A0A3Q2U150 (Uncharacterized protein) in Gallus gallus

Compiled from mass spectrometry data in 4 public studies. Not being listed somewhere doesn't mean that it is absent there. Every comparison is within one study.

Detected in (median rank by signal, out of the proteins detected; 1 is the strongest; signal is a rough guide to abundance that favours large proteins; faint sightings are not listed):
- breast muscle | rank 830 of 1300 (1 study)
- chondrogenic micromass culture | rank 1900 of 5900 (1 study)
- bursa of Fabricius (Gallus gallus with Reticuloendotheliosis virus) | rank 1900 of 5600 (1 study)

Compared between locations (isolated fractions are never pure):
- migrasomes (trypsin) vs cell body — Gallus gallus embryo cells — 2× higher (n=2)